Caenorhabditis elegans C01B10.8, Methyltransferase domain-containing protein

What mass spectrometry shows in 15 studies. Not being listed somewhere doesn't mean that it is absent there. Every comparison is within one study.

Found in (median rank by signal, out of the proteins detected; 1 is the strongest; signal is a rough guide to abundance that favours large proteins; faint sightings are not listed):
• larva | no. 1200 of 3300 (1 study)
• whole animal | no. 1500 of 4100 (2 studies, 1300 to 1700)
• gonad | no. 1300 of 2500 (1 study)
• young adult | no. 1900 of 5200 (2 studies, 1800 to 2000)
• whole organism | no. 1900 of 3800 (3 studies, 1500 to 2000)
• whole body | no. 2200 of 5100 (5 studies, 1700 to 2600)
• L4 larva | no. 2600 of 6000 (1 study)
• dauer larva | no. 2000 of 3100 (1 study)

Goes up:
• L3 larvae (exiting dauer) vs dauer larvae, in whole daf-2(e1370) mutant Caenorhabditis elegans larvae: 3.7-fold (n=3)
• added Sip1 vs no added chaperone, in insoluble fraction of lysate from non-synchronized hsp-17 deletion Caenorhabditis elegans heated at 37 °C: 2.2-fold (n=4)
• ncl-1 RNAi vs control RNAi at adult day 2, in whole adult Caenorhabditis elegans worms fed E. coli HT115: 1.5-fold (n=5)
• ncl-1 RNAi vs control RNAi at adult day 6, in whole adult Caenorhabditis elegans worms fed E. coli HT115: 1.5-fold (n=5)
• ncl-1 RNAi vs control RNAi at adult day 12, in whole adult Caenorhabditis elegans worms fed E. coli HT115: 1.7-fold (n=5)

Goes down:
• added Sip1 vs no added chaperone, in soluble fraction of lysate from non-synchronized hsp-17 deletion Caenorhabditis elegans heated at 37 °C: 2.9-fold (n=4)
• day 5 vs day 1 of adulthood, wild type, in whole adult C. elegans worms: 1.6-fold (n=4)
• daf-2(e1370) vs wild type, both at day 15 of adulthood, in whole adult C. elegans worms: 2.6-fold (n=4)

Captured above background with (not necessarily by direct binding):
• Sip1 pull-down vs pre-immune serum control, at 20 °C, in antiserum co-immunoprecipitations from lysate of mixed-stage Caenorhabditis elegans worms: 2.6-fold (n=3)
• Hsp16.2 pull-down vs pre-immune serum control, at 20 °C, in antiserum co-immunoprecipitations from lysate of mixed-stage Caenorhabditis elegans worms: 2.9-fold (n=3)

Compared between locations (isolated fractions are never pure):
• gonad vs intestine, tissue pooled from five worms, in Caenorhabditis elegans: 4.2-fold higher (n=4)